Title: Canis lupus Endoplasmic reticulum protein 44 (ERP44)

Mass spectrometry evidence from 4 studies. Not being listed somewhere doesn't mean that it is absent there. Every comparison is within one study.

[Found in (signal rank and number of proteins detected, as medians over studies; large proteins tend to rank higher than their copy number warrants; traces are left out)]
• endothelial colony-forming cells [rank 690 of 7200 (1 study)]
• MDCK cells (Canis lupus familiaris with Influenza A virus) [rank 410 of 1300 (1 study)]
• SI-6 cells (Canis lupus familiaris with Influenza A virus) [rank 470 of 1300 (1 study)]
• mammary tumor [rank 850 of 2000 (1 study)]

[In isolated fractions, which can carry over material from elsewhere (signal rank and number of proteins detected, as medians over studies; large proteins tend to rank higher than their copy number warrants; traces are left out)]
• ileum, mucus [rank 620 of 3100 (1 study)]
• jejunum, mucus [rank 740 of 3500 (1 study)]
• distal colon, mucus [rank 790 of 3600 (1 study)]
• duodenum, mucus [rank 760 of 3300 (1 study)]
• cecum, mucus [rank 780 of 2700 (1 study)]
• proximal colon, mucus [rank 940 of 3200 (1 study)]